**CG32669 – Putative sodium-dependent multivitamin transporter in Drosophila melanogaster**

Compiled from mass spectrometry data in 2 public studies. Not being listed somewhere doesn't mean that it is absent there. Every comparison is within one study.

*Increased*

* whole third instar Drosophila melanogaster larvae | heterozygous atg2 mutation vs mtDNA mutator alone | 4.6× (n=4)
* whole third instar Drosophila melanogaster larvae | heterozygous tim14 mutation vs mtDNA mutator alone | 4.9× (n=4)

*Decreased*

* dissected guts of adult female Drosophila melanogaster | P. entomophila infection (16 h) vs uninfected | 2× (n=5)